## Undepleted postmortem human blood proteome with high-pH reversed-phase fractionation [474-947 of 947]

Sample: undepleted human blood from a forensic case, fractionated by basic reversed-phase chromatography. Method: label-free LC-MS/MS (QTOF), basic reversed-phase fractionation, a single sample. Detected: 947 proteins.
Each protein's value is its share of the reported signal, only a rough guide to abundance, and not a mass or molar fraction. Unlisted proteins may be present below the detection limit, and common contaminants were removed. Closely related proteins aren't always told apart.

gene_name	accession	name	abundance (ppm)
YARS1	P54577	Tyrosine--tRNA ligase, cytoplasmic	82
MYL6	P60660	Myosin light polypeptide 6	81
GSTT1	P30711	Glutathione S-transferase theta-1	81
PSMD3	O43242	26S proteasome non-ATPase regulatory subunit 3	80
RAB11B/RAB11A	Q15907	Ras-related protein Rab-11B	80
COPS2	P61201	COP9 signalosome complex subunit 2	80
AGO2	Q9UKV8	Protein argonaute-2	79
PSMD12	O00232	26S proteasome non-ATPase regulatory subunit 12	79
DMTN	Q08495	Dematin	79
DBH	P09172	Dopamine beta-hydroxylase	78
IGLV3-27	P01718	Immunoglobulin lambda variable 3-27	78
HSPB1	P04792	Heat shock protein beta-1	77
RAD23B	P54727	UV excision repair protein RAD23 homolog B	77
TPM4	P67936	Tropomyosin alpha-4 chain	77
IGLV2-18	A0A075B6J9	Immunoglobulin lambda variable 2-18	77
GLO1	Q04760	Lactoylglutathione lyase	77
PAFAH1B2	P68402	Platelet-activating factor acetylhydrolase IB subunit alpha2	76
PTGDS	P41222	Prostaglandin-H2 D-isomerase	74
CUTA	O60888	Protein CutA	74
PLIN3	O60664	Perilipin-3	74
MMRN1	Q13201	Multimerin-1	74
WARS1	P23381	Tryptophan--tRNA ligase, cytoplasmic	73
ACTC1/ACTG2/ACTA1	P68032	Actin, alpha cardiac muscle 1	71
CST3	P01034	Cystatin-C	70
SULT1A1/SULT1A2/SULT1A4/…	P50225	Sulfotransferase 1A1	70
PRDX5	P30044	Peroxiredoxin-5, mitochondrial	70
CNN2	Q99439	Calponin-2	70
PSMD6	Q15008	26S proteasome non-ATPase regulatory subunit 6	70
PURA	Q00577	Transcriptional activator protein Pur-alpha	69
MAT1A	Q00266	S-adenosylmethionine synthase isoform type-1	69
CYB5A	P00167	Cytochrome b5	68
PSMD11	O00231	26S proteasome non-ATPase regulatory subunit 11	67
LZIC	Q8WZA0	Protein LZIC	67
EPHX2	P34913	Bifunctional epoxide hydrolase 2	67
ARHGDIA	P52565	Rho GDP-dissociation inhibitor 1	66
PGM2L1	Q6PCE3	Glucose 1,6-bisphosphate synthase	66
DNPH1	O43598	5-hydroxymethyl-dUMP N-hydrolase	66
CPB2	Q96IY4	Carboxypeptidase B2	66
FCN2	Q15485	Ficolin-2	66
FSCN1	Q16658	Fascin	66
CYB5R3	P00387	NADH-cytochrome b5 reductase 3	66
HGD	Q93099	Homogentisate 1,2-dioxygenase	65
MST1	P26927	Hepatocyte growth factor-like protein	65
AARS1	P49588	Alanine--tRNA ligase, cytoplasmic	65
AGXT	P21549	Alanine--glyoxylate aminotransferase	65
ASAH1	Q13510	Acid ceramidase	64
IPO5	O00410	Importin-5	64
PCBD1	P61457	Pterin-4-alpha-carbinolamine dehydratase	63
RUVBL1	Q9Y265	RuvB-like 1	63
HAAO	P46952	3-hydroxyanthranilate 3,4-dioxygenase	63
CRLF3	Q8IUI8	Cytokine receptor-like factor 3	63
RAB14	P61106	Ras-related protein Rab-14	63
PCK1	P35558	Phosphoenolpyruvate carboxykinase, cytosolic [GTP]	62
RAB1A	P62820	Ras-related protein Rab-1A	62
PSMC4	P43686	26S proteasome regulatory subunit 6B	62
SCFD1	Q8WVM8	Sec1 family domain-containing protein 1	62
TMOD1	P28289	Tropomodulin-1	61
NAP1L1	P55209	Nucleosome assembly protein 1-like 1	61
JCHAIN	P01591	Immunoglobulin J chain	61
PAICS	P22234	Bifunctional phosphoribosylaminoimidazole carboxylase/phosphoribosylaminoimidazole succinocarboxamide synthetase	61
FN3K	Q9H479	Fructosamine-3-kinase	60
PCBP1/PCBP2	Q15365	Poly(rC)-binding protein 1	60
MAPK1	P28482	Mitogen-activated protein kinase 1	60
PSMC5	P62195	26S proteasome regulatory subunit 8	59
RAB7A	P51149	Ras-related protein Rab-7a	59
PFAS	O15067	Phosphoribosylformylglycinamidine synthase	58
HNRNPF	P52597	Heterogeneous nuclear ribonucleoprotein F	58
THOP1	P52888	Thimet oligopeptidase	58
IGLV1-51	P01701	Immunoglobulin lambda variable 1-51	57
GPX3	P22352	Glutathione peroxidase 3	57
PLTP	P55058	Phospholipid transfer protein	56
GPX4	P36969	Phospholipid hydroperoxide glutathione peroxidase GPX4	56
PSMB1	P20618	Proteasome subunit beta type-1	56
GPS1	Q13098	COP9 signalosome complex subunit 1	55
C11orf54	Q9H0W9	Ester hydrolase C11orf54	55
CRYL1	Q9Y2S2	Lambda-crystallin homolog	55
AP2B1	P63010	AP-2 complex subunit beta	55
NAP1L4	Q99733	Nucleosome assembly protein 1-like 4	54
GP1BA	P07359	Platelet glycoprotein Ib alpha chain	54
CAPG	P40121	Macrophage-capping protein	54
MDH2	P40926	Malate dehydrogenase, mitochondrial	54
SYNCRIP	O60506	Heterogeneous nuclear ribonucleoprotein Q	53
TGM2	P21980	Protein-glutamine gamma-glutamyltransferase 2	53
EIF4E	P06730	Eukaryotic translation initiation factor 4E	53
DNAJB2	P25686	DnaJ homolog subfamily B member 2	53
OXSR1	O95747	Serine/threonine-protein kinase OSR1	52
PPP5C	P53041	Serine/threonine-protein phosphatase 5	52
DCTN2	Q13561	Dynactin subunit 2	52
ANXA2	P07355	Annexin A2	52
CNRIP1	Q96F85	CB1 cannabinoid receptor-interacting protein 1	52
ACADM	P11310	Medium-chain specific acyl-CoA dehydrogenase, mitochondrial	51
TXNRD1	Q16881	Thioredoxin reductase 1, cytoplasmic	51
PYGL	P06737	Glycogen phosphorylase, liver form	51
PFKL	P17858	ATP-dependent 6-phosphofructokinase, liver type	51
NCL	P19338	Nucleolin	51
CKB	P12277	Creatine kinase B-type	51
HNRNPA3	P51991	Heterogeneous nuclear ribonucleoprotein A3	50
COTL1	Q14019	Coactosin-like protein	50
ARPC2	O15144	Actin-related protein 2/3 complex subunit 2	50
DCTN1	Q14203	Dynactin subunit 1	50
EEF1A1P5/EEF1A1	Q5VTE0	Putative elongation factor 1-alpha-like 3	50
SCRN2	Q96FV2	Secernin-2	49
VCAM1	P19320	Vascular cell adhesion protein 1	49
XPO7	Q9UIA9	Exportin-7	49
ACSL1	P33121	Long-chain-fatty-acid--CoA ligase 1	49
PTBP1	P26599	Polypyrimidine tract-binding protein 1	49
VASP	P50552	Vasodilator-stimulated phosphoprotein	49
TTLL12	Q14166	Tubulin--tyrosine ligase-like protein 12	48
SERPINB9	P50453	Serpin B9	48
FLOT2	Q14254	Flotillin-2	48
RNPEP	Q9H4A4	Aminopeptidase B	47
PPA1	Q15181	Inorganic pyrophosphatase	47
FN3KRP	Q9HA64	Ketosamine-3-kinase	47
PDIA4	P13667	Protein disulfide-isomerase A4	46
ALDH6A1	Q02252	Methylmalonate-semialdehyde/malonate-semialdehyde dehydrogenase [acylating], mitochondrial	46
CUL2	Q13617	Cullin-2	46
RANBP1	P43487	Ran-specific GTPase-activating protein	46
CRKL	P46109	Crk-like protein	45
Mgu	P10746	Uroporphyrinogen-III synthase	45
HK1	P19367	Hexokinase-1	44
PLXDC2	Q6UX71	Plexin domain-containing protein 2	44
HDHD2	Q9H0R4	Haloacid dehalogenase-like hydrolase domain-containing protein 2	44
LGALS3	P17931	Galectin-3	44
ALDH7A1	P49419	Alpha-aminoadipic semialdehyde dehydrogenase	44
HDGF	P51858	Hepatoma-derived growth factor	43
AP2A1	O95782	AP-2 complex subunit alpha-1	43
PSMD10	O75832	26S proteasome non-ATPase regulatory subunit 10	42
GNPDA1	P46926	Glucosamine-6-phosphate deaminase 1	42
LMNA	P02545	Prelamin-A/C	42
BCAM	P50895	Basal cell adhesion molecule	42
PGAM2	P15259	Phosphoglycerate mutase 2	42
PBLD	P30039	Phenazine biosynthesis-like domain-containing protein	42
PTPRF	P10586	Receptor-type tyrosine-protein phosphatase F	42
S100A12	P80511	Protein S100-A12	41
RUVBL2	Q9Y230	RuvB-like 2	41
GCA	P28676	Grancalcin	41
PTPN11	Q06124	Tyrosine-protein phosphatase non-receptor type 11	41
HNRNPA2B1	P22626	Heterogeneous nuclear ribonucleoproteins A2/B1	41
TSNAX	Q99598	Translin-associated protein X	41
RGN	Q15493	Regucalcin	41
IGHV3-7	P01780	Immunoglobulin heavy variable 3-7	41
ACP1	P24666	Low molecular weight phosphotyrosine protein phosphatase	41
PHPT1	Q9NRX4	14 kDa phosphohistidine phosphatase	40
PSMD14	O00487	26S proteasome non-ATPase regulatory subunit 14	40
GOT2	P00505	Aspartate aminotransferase, mitochondrial	40
PDXP	Q96GD0	Chronophin	40
DNM2	P50570	Dynamin-2	40
DNPEP	Q9ULA0	Aspartyl aminopeptidase	40
SEPTIN7	Q16181	Septin-7	39
XPO1	O14980	Exportin-1	39
GMPS	P49915	GMP synthase [glutamine-hydrolyzing]	39
PTPN6	P29350	Tyrosine-protein phosphatase non-receptor type 6	39
FKBP1A	P62942	Peptidyl-prolyl cis-trans isomerase FKBP1A	39
BIN1	O00499	Myc box-dependent-interacting protein 1	39
GYG1	P46976	Glycogenin-1	38
EIF2S1	P05198	Eukaryotic translation initiation factor 2 subunit 1	38
WBP2	Q969T9	WW domain-binding protein 2	38
IDE	P14735	Insulin-degrading enzyme	38
PGLS	O95336	6-phosphogluconolactonase	38
RPLP0	P05388	Large ribosomal subunit protein uL10	38
COPS7A	Q9UBW8	COP9 signalosome complex subunit 7a	38
IPO7	O95373	Importin-7	37
PROCR	Q9UNN8	Endothelial protein C receptor	37
ACADVL	P49748	Very long-chain specific acyl-CoA dehydrogenase, mitochondrial	37
CRYZ	Q08257	Quinone oxidoreductase	37
NIT2	Q9NQR4	Omega-amidase NIT2	37
SUGT1	Q9Y2Z0	Protein SGT1 homolog	36
DAG1	Q14118	Dystroglycan 1	36
COPS5	Q92905	COP9 signalosome complex subunit 5	36
TST	Q16762	Thiosulfate sulfurtransferase	36
TPD52L2	O43399	Tumor protein D54	36
UPB1	Q9UBR1	Beta-ureidopropionase	35
CD5L	O43866	CD5 antigen-like	35
EMILIN1	Q9Y6C2	EMILIN-1	35
SPR	P35270	Sepiapterin reductase	35
PPIL1	Q9Y3C6	Peptidyl-prolyl cis-trans isomerase-like 1	35
BCHE	P06276	Cholinesterase	35
NAE1	Q13564	NEDD8-activating enzyme E1 regulatory subunit	35
CLN3	O95086	Battenin	34
TBCEL	Q5QJ74	Tubulin-specific chaperone cofactor E-like protein	34
ECHDC1	Q9NTX5	Ethylmalonyl-CoA decarboxylase	34
NUDC	Q9Y266	Nuclear migration protein nudC	34
IGLV2-11	P01706	Immunoglobulin lambda variable 2-11	34
EPHX1	P07099	Epoxide hydrolase 1	34
EIF5	P55010	Eukaryotic translation initiation factor 5	33
ASAP1	Q9ULH1	Arf-GAP with SH3 domain, ANK repeat and PH domain-containing protein 1	33
PSMD13	Q9UNM6	26S proteasome non-ATPase regulatory subunit 13	33
PFKM	P08237	ATP-dependent 6-phosphofructokinase, muscle type	33
QSOX1	O00391	Sulfhydryl oxidase 1	32
PPIL3	Q9H2H8	Peptidyl-prolyl cis-trans isomerase-like 3	32
NNMT	P40261	Nicotinamide N-methyltransferase	32
GSTM2/GSTM4/GSTM1	P28161	Glutathione S-transferase Mu 2	32
GLUD1	P00367	Glutamate dehydrogenase 1, mitochondrial	32
DPYSL2	Q16555	Dihydropyrimidinase-related protein 2	32
PPME1	Q9Y570	Protein phosphatase methylesterase 1	32
PSAT1	Q9Y617	Phosphoserine aminotransferase	31
HDDC2	Q7Z4H3	5'-deoxynucleotidase HDDC2	31
GBE1	Q04446	1,4-alpha-glucan-branching enzyme	31
ACYP2	P14621	Acylphosphatase-2	31
PREP	P48147	Prolyl endopeptidase	31
HADHA	P40939	Trifunctional enzyme subunit alpha, mitochondrial	30
DECR1	Q16698	2,4-dienoyl-CoA reductase [(3E)-enoyl-CoA-producing], mitochondrial	30
HNRNPC/HNRNPCL4/HNRNPCL1/…	P07910	Heterogeneous nuclear ribonucleoproteins C1/C2	30
MTAP	Q13126	S-methyl-5'-thioadenosine phosphorylase	30
PRKAR1A	P10644	cAMP-dependent protein kinase type I-alpha regulatory subunit	29
CES1	P23141	Liver carboxylesterase 1	29
AHNAK	Q09666	Neuroblast differentiation-associated protein AHNAK	29
NIT1	Q86X76	Deaminated glutathione amidase	29
GSTZ1	O43708	Maleylacetoacetate isomerase	29
FHL1	Q13642	Four and a half LIM domains protein 1	29
GLRX3	O76003	Glutaredoxin-3	29
CYCS	P99999	Cytochrome c	29
AGL	P35573	Glycogen debranching enzyme	29
SEC14L2/SEC14L3	O76054	SEC14-like protein 2	29
RPSA	P08865	Small ribosomal subunit protein uS2	29
ABRACL	Q9P1F3	Costars family protein ABRACL	29
CRK	P46108	Adapter molecule crk	28
GP5	P40197	Platelet glycoprotein V	28
CORO1A	P31146	Coronin-1A	28
PDXK	O00764	Pyridoxal kinase	28
YWHAH	Q04917	14-3-3 protein eta	27
UBE2O	Q9C0C9	(E3-independent) E2 ubiquitin-conjugating enzyme	27
AP2M1	Q96CW1	AP-2 complex subunit mu	27
RPS3	P23396	Small ribosomal subunit protein uS3	27
TPPP3	Q9BW30	Tubulin polymerization-promoting protein family member 3	27
TWF2	Q6IBS0	Twinfilin-2	27
PRKCSH	P14314	Glucosidase 2 subunit beta	26
REXO2	Q9Y3B8	Oligoribonuclease, mitochondrial	26
C1RL	Q9NZP8	Complement C1r subcomponent-like protein	26
OTUB1	Q96FW1	Ubiquitin thioesterase OTUB1	26
PPP1R7	Q15435	Protein phosphatase 1 regulatory subunit 7	26
COASY	Q13057	Bifunctional coenzyme A synthase	26
AEBP1	Q8IUX7	Adipocyte enhancer-binding protein 1	26
ENPP2	Q13822	Autotaxin	26
BHMT2	Q9H2M3	S-methylmethionine--homocysteine S-methyltransferase BHMT2	25
ADPRS	Q9NX46	ADP-ribosylhydrolase ARH3	25
FERMT2	Q96AC1	Fermitin family homolog 2	25
SH3GLB2	Q9NR46	Endophilin-B2	25
HNRNPR	O43390	Heterogeneous nuclear ribonucleoprotein R	25
AK2	P54819	Adenylate kinase 2, mitochondrial	25
MAGOH/MAGOHB	P61326	Protein mago nashi homolog	25
ANGPTL3	Q9Y5C1	Angiopoietin-related protein 3	25
MCTS1	Q9ULC4	Malignant T-cell-amplified sequence 1	25
MRI1	Q9BV20	Methylthioribose-1-phosphate isomerase	25
DNAJB1	P25685	DnaJ homolog subfamily B member 1	25
DNAJA4	Q8WW22	DnaJ homolog subfamily A member 4	25
AKR1C2	P52895	Aldo-keto reductase family 1 member C2	24
PLPBP	O94903	Pyridoxal phosphate homeostasis protein	24
NUDT5	Q9UKK9	ADP-sugar pyrophosphatase	24
MNDA	P41218	Myeloid cell nuclear differentiation antigen	24
RAB2A	P61019	Ras-related protein Rab-2A	24
PPP1CB/PPP1CA	P62140	Serine/threonine-protein phosphatase PP1-beta catalytic subunit	24
COPS3	Q9UNS2	COP9 signalosome complex subunit 3	24
HK3	P52790	Hexokinase-3	23
CAB39	Q9Y376	Calcium-binding protein 39	23
PPP2CA	P67775	Serine/threonine-protein phosphatase 2A catalytic subunit alpha isoform	23
ARMT1	Q9H993	Damage-control phosphatase ARMT1	22
EML2	O95834	Echinoderm microtubule-associated protein-like 2	22
XPNPEP1	Q9NQW7	Xaa-Pro aminopeptidase 1	22
TPM1	P09493	Tropomyosin alpha-1 chain	22
SERPINA10	Q9UK55	Protein Z-dependent protease inhibitor	22
CFHR1	Q03591	Complement factor H-related protein 1	22
CTSG	P08311	Cathepsin G	22
TUBA1B/TUBA1A/TUBA1C	P68363	Tubulin alpha-1B chain	22
ATP6V1G1/ATP6V1G2	O75348	V-type proton ATPase subunit G 1	22
PPT1	P50897	Palmitoyl-protein thioesterase 1	22
PAK2	Q13177	Serine/threonine-protein kinase PAK 2	21
DERA	Q9Y315	Deoxyribose-phosphate aldolase	21
PRMT5	O14744	Protein arginine N-methyltransferase 5	21
PRG4	Q92954	Proteoglycan 4	21
HNRNPL	P14866	Heterogeneous nuclear ribonucleoprotein L	21
MRC1	P22897	Macrophage mannose receptor 1	21
NPL	Q9BXD5	N-acetylneuraminate lyase	21
MASP1	P48740	Mannan-binding lectin serine protease 1	21
XRCC6	P12956	X-ray repair cross-complementing protein 6	21
PARVA	Q9NVD7	Alpha-parvin	21
DCN	P07585	Decorin	21
AHSA1	O95433	Activator of 90 kDa heat shock protein ATPase homolog 1	21
HSPH1	Q92598	Heat shock protein 105 kDa	20
F10	P00742	Coagulation factor X	20
HEXA	P06865	Beta-hexosaminidase subunit alpha	20
HARS1	P12081	Histidine--tRNA ligase, cytoplasmic	20
HUWE1	Q7Z6Z7	E3 ubiquitin-protein ligase HUWE1	20
SARS1	P49591	Serine--tRNA ligase, cytoplasmic	20
BASP1	P80723	Brain acid soluble protein 1	20
CARM1	Q86X55	Histone-arginine methyltransferase CARM1	20
EIF2S3B/EIF2S3	Q2VIR3	Eukaryotic translation initiation factor 2 subunit 3B	20
H1-3/H1-2/H1-4	P16402	Histone H1.3	20
PSMB6	P28072	Proteasome subunit beta type-6	20
TFRC	P02786	Transferrin receptor protein 1	20
PRPSAP1	Q14558	Phosphoribosyl pyrophosphate synthase-associated protein 1	20
SPTAN1	Q13813	Spectrin alpha chain, non-erythrocytic 1	20
ANXA4	P09525	Annexin A4	20
AMPD3	Q01432	AMP deaminase 3	19
CUL1	Q13616	Cullin-1	19
VAT1	Q99536	Synaptic vesicle membrane protein VAT-1 homolog	19
HP	P00738	Haptoglobin	19
PIGR	P01833	Polymeric immunoglobulin receptor	19
S100A1	P23297	Protein S100-A1	19
NADK2	Q4G0N4	NAD kinase 2, mitochondrial	19
ACTR3	P61158	Actin-related protein 3	19
CDH1	P12830	Cadherin-1	19
TUBB/TUBB3	P07437	Tubulin beta chain	19
HPCAL1/HPCA/NCALD	P37235	Hippocalcin-like protein 1	19
CDC42	P60953	Cell division control protein 42 homolog	18
AGRN	O00468	Agrin	18
METAP2	P50579	Methionine aminopeptidase 2	18
HNMT	P50135	Histamine N-methyltransferase	18
CORO1B	Q9BR76	Coronin-1B	18
MPI	P34949	Mannose-6-phosphate isomerase	18
BOLA2	Q9H3K6	BolA-like protein 2	18
NRP1	O14786	Neuropilin-1	18
LILRB5	O75023	Leukocyte immunoglobulin-like receptor subfamily B member 5	17
CORO7	P57737	Coronin-7	17
IGLV3-19	P01714	Immunoglobulin lambda variable 3-19	17
SNX2	O60749	Sorting nexin-2	17
HADHB	P55084	Trifunctional enzyme subunit beta, mitochondrial	17
GMFB	P60983	Glia maturation factor beta	17
ARPC3	O15145	Actin-related protein 2/3 complex subunit 3	17
PLS3	P13797	Plastin-3	17
MAN2C1	Q9NTJ4	Alpha-mannosidase 2C1	17
LMNB1	P20700	Lamin-B1	17
RAB8B	Q92930	Ras-related protein Rab-8B	17
GMPPA	Q96IJ6	Mannose-1-phosphate guanylyltransferase regulatory subunit alpha	16
VASN	Q6EMK4	Vasorin	16
NUDT3	O95989	Diphosphoinositol polyphosphate phosphohydrolase 1	16
ECM1	Q16610	Extracellular matrix protein 1	16
EHD1/EHD3	Q9H4M9	EH domain-containing protein 1	16
PDIA3	P30101	Protein disulfide-isomerase A3	16
MMP8	P22894	Neutrophil collagenase	16
GPT	P24298	Alanine aminotransferase 1	16
AKR1C3	P42330	Aldo-keto reductase family 1 member C3	16
NPM1	P06748	Nucleophosmin	16
SRP54	P61011	Signal recognition particle subunit SRP54	16
IRGQ	Q8WZA9	Immunity-related GTPase family Q protein	15
TGFB1	P01137	Transforming growth factor beta-1 proprotein	15
DHRS11	Q6UWP2	Dehydrogenase/reductase SDR family member 11	15
GSTM3	P21266	Glutathione S-transferase Mu 3	15
THG1L	Q9NWX6	Probable tRNA(His) guanylyltransferase	15
VPS35	Q96QK1	Vacuolar protein sorting-associated protein 35	15
ANPEP	P15144	Aminopeptidase N	15
ATP6V1H	Q9UI12	V-type proton ATPase subunit H	15
SH3GL1	Q99961	Endophilin-A2	15
NECAP2	Q9NVZ3	Adaptin ear-binding coat-associated protein 2	15
YBX3	P16989	Y-box-binding protein 3	15
PPCS	Q9HAB8	Phosphopantothenate--cysteine ligase	15
RANGAP1	P46060	Ran GTPase-activating protein 1	15
CDH13	P55290	Cadherin-13	15
KARS1	Q15046	Lysine--tRNA ligase	15
IST1	P53990	IST1 homolog	15
MMRN2	Q9H8L6	Multimerin-2	15
VSIG4	Q9Y279	V-set and immunoglobulin domain-containing protein 4	14
RIC8A	Q9NPQ8	Chaperone Ric-8A	14
PSMD4/PIPSL	P55036	26S proteasome non-ATPase regulatory subunit 4	14
PDIA6	Q15084	Protein disulfide-isomerase A6	14
LGALS1	P09382	Galectin-1	14
ERP29	P30040	Endoplasmic reticulum resident protein 29	14
TPMT	P51580	Thiopurine S-methyltransferase	14
MIF	P14174	Macrophage migration inhibitory factor	14
TARS1	P26639	Threonine--tRNA ligase 1, cytoplasmic	14
FAF1	Q9UNN5	FAS-associated factor 1	13
HSPA9	P38646	Stress-70 protein, mitochondrial	13
KPNA3	O00505	Importin subunit alpha-4	13
MYH10	P35580	Myosin-10	13
GBP1	P32455	Guanylate-binding protein 1	13
PSMD7	P51665	26S proteasome non-ATPase regulatory subunit 7	13
ALDH4A1	P30038	Delta-1-pyrroline-5-carboxylate dehydrogenase, mitochondrial	13
NSF	P46459	Vesicle-fusing ATPase	13
GMDS	O60547	GDP-mannose 4,6 dehydratase	13
COL15A1	P39059	Collagen alpha-1(XV) chain	13
EEF1D	P29692	Elongation factor 1-delta	13
TCN1	P20061	Transcobalamin-1	13
STAM	Q92783	Signal transducing adapter molecule 1	13
LYPLA1	O75608	Acyl-protein thioesterase 1	13
RPLP2	P05387	Large ribosomal subunit protein P2	12
ATP2B4/ATP2B1	P23634	Plasma membrane calcium-transporting ATPase 4	12
PDCD10	Q9BUL8	Programmed cell death protein 10	12
HSDL2	Q6YN16	Hydroxysteroid dehydrogenase-like protein 2	12
GNAI2	P04899	Guanine nucleotide-binding protein G(i) subunit alpha-2	12
APMAP	Q9HDC9	Adipocyte plasma membrane-associated protein	12
TSC22D4	Q9Y3Q8	TSC22 domain family protein 4	12
TMPO	P42167	Lamina-associated polypeptide 2, isoforms beta/gamma	11
KCTD12	Q96CX2	BTB/POZ domain-containing protein KCTD12	11
ILF2	Q12905	Interleukin enhancer-binding factor 2	11
ADA	P00813	Adenosine deaminase	11
TP53I3	Q53FA7	Quinone oxidoreductase PIG3	11
IGBP1	P78318	Immunoglobulin-binding protein 1	11
EHBP1L1	Q8N3D4	EH domain-binding protein 1-like protein 1	11
IGFALS	P35858	Insulin-like growth factor-binding protein complex acid labile subunit	11
RRBP1	Q9P2E9	Ribosome-binding protein 1	11
PLAT	P00750	Tissue-type plasminogen activator	11
PRELP	P51888	Prolargin	11
F12	P00748	Coagulation factor XII	10
SPARCL1	Q14515	SPARC-like protein 1	10
PTPRJ	Q12913	Receptor-type tyrosine-protein phosphatase eta	10
PDZK1/PDZK1P1	Q5T2W1	Na(+)/H(+) exchange regulatory cofactor NHE-RF3	10
AKR1C4	P17516	Aldo-keto reductase family 1 member C4	10
FKBP3	Q00688	Peptidyl-prolyl cis-trans isomerase FKBP3	10
IPO9	Q96P70	Importin-9	10
HADH	Q16836	Hydroxyacyl-coenzyme A dehydrogenase, mitochondrial	10
LRRC47	Q8N1G4	Leucine-rich repeat-containing protein 47	9.9
PON3	Q15166	Serum paraoxonase/lactonase 3	9.9
ERAP1	Q9NZ08	Endoplasmic reticulum aminopeptidase 1	9.9
COL1A2	P08123	Collagen alpha-2(I) chain	9.6
PSMB2	P49721	Proteasome subunit beta type-2	9.6
RBKS	Q9H477	Ribokinase	9.6
GAA	P10253	Lysosomal alpha-glucosidase	9.4
AARSD1	Q9BTE6	Alanyl-tRNA editing protein Aarsd1	9.3
GUSB	P08236	Beta-glucuronidase	9.2
NDRG1	Q92597	Protein NDRG1	9.2
WNK1/WNK4	Q9H4A3	Serine/threonine-protein kinase WNK1	9.1
RAP2B/RAP2C/RAP2A	P61225	Ras-related protein Rap-2b	9
CRTAC1	Q9NQ79	Cartilage acidic protein 1	8.9
TNPO3	Q9Y5L0	Transportin-3	8.8
H1-10	Q92522	Histone H1.10	8.6
DBNL	Q9UJU6	Drebrin-like protein	8.2
HGS	O14964	Hepatocyte growth factor-regulated tyrosine kinase substrate	8.2
GALE	Q14376	UDP-glucose 4-epimerase	7.8
LACTB2	Q53H82	Endoribonuclease LACTB2	7.7
PSMG4	Q5JS54	Proteasome assembly chaperone 4	7.7
PLEC	Q15149	Plectin	7.7
PARP1	P09874	Poly [ADP-ribose] polymerase 1	7.6
IGLV6-57	P01721	Immunoglobulin lambda variable 6-57	7.5
FUCA2	Q9BTY2	Plasma alpha-L-fucosidase	7.5
HABP2	Q14520	Factor VII-activating protease	7.3
LPA	P08519	Apolipoprotein(a)	7.3
DCTN4	Q9UJW0	Dynactin subunit 4	7.2
LAMC1	P11047	Laminin subunit gamma-1	7.2
PMM2	O15305	Phosphomannomutase 2	7.1
GALK1	P51570	Galactokinase	7.1
TBC1D17	Q9HA65	TBC1 domain family member 17	7
GPLD1	P80108	Phosphatidylinositol-glycan-specific phospholipase D	7
PABPC1	P11940	Polyadenylate-binding protein 1	6.9
KIF5B	P33176	Kinesin-1 heavy chain	6.9
ACTR1A/ACTR1B	P61163	Alpha-centractin	6.8
EIF3M	Q7L2H7	Eukaryotic translation initiation factor 3 subunit M	6.8
HNRNPH1	P31943	Heterogeneous nuclear ribonucleoprotein H	6.7
STX7	O15400	Syntaxin-7	6.6
ACYP1	P07311	Acylphosphatase-1	6.5
PPM1B/PPM1A	O75688	Protein phosphatase 1B	6.5
CTPS1	P17812	CTP synthase 1	6.5
TTN	Q8WZ42	Titin	6.3
EIF4G1	Q04637	Eukaryotic translation initiation factor 4 gamma 1	6.2
CARS1	P49589	Cysteine--tRNA ligase, cytoplasmic	6.2
ECPAS	Q5VYK3	Proteasome adapter and scaffold protein ECM29	6.2
GMPR	P36959	GMP reductase 1	6.2
DGKA	P23743	Diacylglycerol kinase alpha	5.7
IGLV1-40	P01703	Immunoglobulin lambda variable 1-40	5.7
USO1	O60763	General vesicular transport factor p115	5.7
PRKAR2A	P13861	cAMP-dependent protein kinase type II-alpha regulatory subunit	5.6
PRKAR2B	P31323	cAMP-dependent protein kinase type II-beta regulatory subunit	5.6
UBQLN1/UBQLN2	Q9UMX0	Ubiquilin-1	5.5
QPCT	Q16769	Glutaminyl-peptide cyclotransferase	5.5
GART	P22102	Trifunctional purine biosynthetic protein adenosine-3	5.2
PTPRS	Q13332	Receptor-type tyrosine-protein phosphatase S	5.2
CLIC4	Q9Y696	Chloride intracellular channel protein 4	5.1
TOM1	O60784	Target of Myb1 membrane trafficking protein	4.9
MYG1	Q9HB07	MYG1 exonuclease	4.8
MYBPC3	Q14896	Myosin-binding protein C, cardiac-type	4.7
XYLB	O75191	Xylulose kinase	4.4
SND1	Q7KZF4	Staphylococcal nuclease domain-containing protein 1	4.4
ILF3	Q12906	Interleukin enhancer-binding factor 3	4.2
ATP5F1B	P06576	ATP synthase F(1) complex subunit beta, mitochondrial	4.2
USP9X	Q93008	Ubiquitin carboxyl-terminal hydrolase 9X	4.2
STARD10	Q9Y365	START domain-containing protein 10	4.1
EIF6	P56537	Eukaryotic translation initiation factor 6	4
PANK2/PANK3	Q9BZ23	Pantothenate kinase 2, mitochondrial	3.6
PDGFRA	P16234	Platelet-derived growth factor receptor alpha	3.5
PAFAH1B1	P43034	Platelet-activating factor acetylhydrolase IB subunit beta	3.5
ARPC1B	O15143	Actin-related protein 2/3 complex subunit 1B	3.1
EIF3B	P55884	Eukaryotic translation initiation factor 3 subunit B	3.1
NRBP1	Q9UHY1	Nuclear receptor-binding protein	3
ALDH8A1	Q9H2A2	2-aminomuconic semialdehyde dehydrogenase	2.7
ADK	P55263	Adenosine kinase	1